**Saccharomyces cerevisiae RRT6 (Regulator of rDNA transcription protein 6) [P53117]**

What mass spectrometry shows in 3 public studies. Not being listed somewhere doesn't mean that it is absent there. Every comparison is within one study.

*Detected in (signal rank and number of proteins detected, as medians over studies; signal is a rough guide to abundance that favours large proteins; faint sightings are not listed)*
  cultured cells: rank 3000 of 5000 (2 studies, 2400 to 3600)

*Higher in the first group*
  oleate vs glucose as carbon source, in whole cells of Saccharomyces cerevisiae strain BY4741: quantified only in oleate (n=4)

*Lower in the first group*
  2 h recovery vs YPE growth, wild type, in Saccharomyces cerevisiae cells: 2.6× (n=3)